PFS2 (Polyadenylation factor subunit 2) in Saccharomyces cerevisiae

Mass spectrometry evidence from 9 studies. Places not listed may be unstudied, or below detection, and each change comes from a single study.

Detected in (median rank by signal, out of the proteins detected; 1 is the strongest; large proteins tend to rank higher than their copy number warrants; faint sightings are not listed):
cultured cells [rank 2400 of 4300 (6 studies, 860 to 3300)]

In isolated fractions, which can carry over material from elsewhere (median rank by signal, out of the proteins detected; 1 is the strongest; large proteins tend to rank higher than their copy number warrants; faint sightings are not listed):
cultured cells, insoluble fraction [rank 750 of 3300 (1 study)]

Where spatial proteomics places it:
nucleus [yeast cells]

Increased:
Saccharomyces cerevisiae anchor-away strain cells; 42 °C for 30 min vs 25 °C, control strain: 7.6-fold (n=3)
Saccharomyces cerevisiae anchor-away strain cells; Hsf1 depletion with Msn2/Msn4 deletion vs control strain, at 25 °C: 6.3-fold (n=3)